# Caenorhabditis elegans chch-3 MICOS complex subunit MIC19 [Q21551]

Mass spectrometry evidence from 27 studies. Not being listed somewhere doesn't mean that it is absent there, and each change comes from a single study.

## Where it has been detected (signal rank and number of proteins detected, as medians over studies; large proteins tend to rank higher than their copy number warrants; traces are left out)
whole body — #640 of 5100 (7 studies, 380 to 1800)
whole organism — #680 of 3800 (7 studies, 310 to 2800)
L4 larva — #690 of 3800 (2 studies, 680 to 710)
young adult — #960 of 5200 (2 studies, 820 to 1100)
whole animal — #1000 of 4700 (4 studies, 790 to 2900)
dauer larva — #860 of 3100 (1 study)
intestine — #740 of 2100 (1 study)
germline — #430 of 720 (1 study)
adult worm — #750 of 2100 (1 study)
larva — #990 of 3300 (1 study)
gonad — #980 of 2500 (1 study)
gravid adult — #1900 of 3400 (1 study)

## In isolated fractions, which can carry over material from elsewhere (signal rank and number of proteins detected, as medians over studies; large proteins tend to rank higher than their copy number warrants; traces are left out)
whole animal, polysomes — #270 of 2900 (1 study)
L4 larva, mitochondria — #800 of 5900 (1 study)

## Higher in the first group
daf-2(e1370) vs wild type, both at day 15 of adulthood — whole adult C. elegans worms — 1.9x (n=4)
rpn-6 RNAi vs empty vector RNAi — whole day 5 adult Caenorhabditis elegans worms — 2.5x (n=3)

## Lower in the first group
day 15 vs day 1 of adulthood, wild type — whole adult C. elegans worms — 1.7x (n=4)
D76N β2-microglobulin expression vs control strain — whole day-5 adult Caenorhabditis elegans (smg-1 background strain PD8120) grown at 25°C — 2.6x (n=3)

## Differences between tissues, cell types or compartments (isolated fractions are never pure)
gonad vs intestine, single-worm tissue — Caenorhabditis elegans — 1.9x lower (n=6)
gonad vs intestine, tissue pooled from five worms — Caenorhabditis elegans — 2x lower (n=4)
gonad vs intestine — Caenorhabditis elegans — 2.2x lower (n=3)